## I79_021800, Heat shock cognate 71 kDa protein in Cricetulus griseus

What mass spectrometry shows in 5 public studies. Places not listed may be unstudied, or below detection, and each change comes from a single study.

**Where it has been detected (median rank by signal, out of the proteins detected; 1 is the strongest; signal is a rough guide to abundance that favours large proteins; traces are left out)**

- CHO-K1 cells: no. 67 of 4400 (3 studies, 10 to 79)
- CHO-K1GS cells: no. 100 of 4700 (1 study)

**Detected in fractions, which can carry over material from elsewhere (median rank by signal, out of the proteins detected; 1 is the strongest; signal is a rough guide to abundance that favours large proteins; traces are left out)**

- CHO cells, subcellular fractions pooled: no. 34 of 4600 (1 study)
- CHO cells, culture medium: no. 32 of 1400 (1 study)